# Sus scrofa MMP-2 (72 kDa gelatinase) [Q95JA4]

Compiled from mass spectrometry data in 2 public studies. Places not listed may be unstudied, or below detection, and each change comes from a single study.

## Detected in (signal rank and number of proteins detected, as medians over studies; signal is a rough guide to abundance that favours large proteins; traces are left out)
* artery	#770 of 2100 (1 study)

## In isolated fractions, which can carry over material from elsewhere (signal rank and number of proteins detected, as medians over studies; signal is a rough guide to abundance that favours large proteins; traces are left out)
* seminal plasma, extracellular vesicles	#390 of 1700 (1 study)
* artery, decellularized extracellular matrix	#500 of 2400 (1 study)